## Drosophila melanogaster Uncharacterized protein, isoform E (CG42336)

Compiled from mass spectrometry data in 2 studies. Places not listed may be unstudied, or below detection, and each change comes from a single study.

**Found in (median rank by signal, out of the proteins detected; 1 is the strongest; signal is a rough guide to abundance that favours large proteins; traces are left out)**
  whole body  rank 1400 of 3100 (1 study)

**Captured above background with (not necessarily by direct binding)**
  Golgi Mgat2-TurboID vs lacZ without TurboID — NeutrAvidin pull-downs of biotinylated proteins from fat body of Drosophila melanogaster larvae 6 h after wing imaginal disc ablation — quantified only in Golgi Mgat2-TurboID (n=3)
  Golgi Mgat2-TurboID vs cytosolic V5-TurboID labeling — NeutrAvidin pull-downs of biotinylated proteins from fat body of Drosophila melanogaster larvae 0 h after wing imaginal disc ablation — quantified only in Golgi Mgat2-TurboID (n=3)
  ER BirA*G3-ER vs cytosolic V5-TurboID labeling — NeutrAvidin pull-downs of biotinylated proteins from fat body of Drosophila melanogaster larvae 0 h after wing imaginal disc ablation — quantified only in ER BirA*G3 (n=3)
  Golgi Mgat2-TurboID vs lacZ without TurboID — NeutrAvidin pull-downs of biotinylated proteins from fat body of Drosophila melanogaster larvae 0 h after wing imaginal disc ablation — quantified only in Golgi Mgat2-TurboID (n=3)
  Golgi Mgat2-TurboID vs lacZ without TurboID — NeutrAvidin pull-downs of biotinylated proteins from fat body of non-ablated Drosophila melanogaster larvae, sampled at the 0 h time point — quantified only in Golgi Mgat2-TurboID (n=3)